## Sus scrofa NP_001093400.1 (fatty acid synthase)

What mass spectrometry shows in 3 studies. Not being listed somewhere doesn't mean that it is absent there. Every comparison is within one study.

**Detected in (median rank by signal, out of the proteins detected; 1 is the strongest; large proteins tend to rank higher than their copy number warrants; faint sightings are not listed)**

biceps femoris muscle; rank 200 of 910 (1 study)
skeletal muscle (upper arm); rank 370 of 1600 (1 study)
muscle satellite cells; rank 610 of 2700 (1 study)
skeletal muscle (thigh); rank 580 of 1700 (1 study)

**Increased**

skeletal muscle of domestic pigs | DMD exon 52 deletion vs wild type, younger than 1 week | 4x (n=4)